Title: Ankyrin repeat domain 52 (Ankrd52) in Rattus norvegicus

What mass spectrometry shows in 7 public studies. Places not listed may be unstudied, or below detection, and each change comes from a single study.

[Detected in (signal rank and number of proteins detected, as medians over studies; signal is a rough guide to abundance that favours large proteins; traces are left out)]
astrocytes	#2200 of 3700 (1 study)
INS-1 cells	#3100 of 5000 (1 study)
INS-1E cells	#5600 of 10000 (1 study)
primitive heart tube	#5000 of 7100 (1 study)

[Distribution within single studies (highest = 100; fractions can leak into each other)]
fractions of INS-1E cells: cytoplasm 100, whole 35, nucleus 16, membranes 6

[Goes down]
thapsigargin 200 nM (16 h) vs untreated [rat INS-1E insulinoma cells]: 1.7× (n=2)
thapsigargin 200 nM (24 h) vs untreated [rat INS-1E insulinoma cells]: 1.9× (n=2)
Torin1 vs untreated, wild type [rat RCS chondrosarcoma cells]: 2.9× (n=4)
Torin1 vs untreated, Tex264 knockout [rat RCS chondrosarcoma cells]: 1.9× (n=4)

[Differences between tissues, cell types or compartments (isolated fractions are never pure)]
cytoplasm vs total lysate [Rattus norvegicus INS-1E cells]: 2.2× higher (n=3)
membrane fraction vs total lysate [Rattus norvegicus INS-1E cells]: 6.4× lower (n=3)

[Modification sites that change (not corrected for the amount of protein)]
S1083 phosphorylation (D4ACT4): hyperosmotic stress vs untreated [differentiated rat L6 myotubes]: 2.8× higher (n=3)